== Sus scrofa XP_020932475.1 RNA-binding protein 4 isoform X1 ==

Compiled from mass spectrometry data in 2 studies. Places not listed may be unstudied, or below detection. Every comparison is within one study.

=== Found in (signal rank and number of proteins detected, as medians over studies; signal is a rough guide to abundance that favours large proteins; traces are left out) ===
  muscle satellite cells  rank 1200 of 2700 (1 study)
  heart  rank 1000 of 1700 (1 study)

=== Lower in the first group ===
  differentiated vs proliferating, DMD, in satellite cells isolated from skeletal muscle of 3-day-old pigs and expanded in culture: 1.5× (n=4)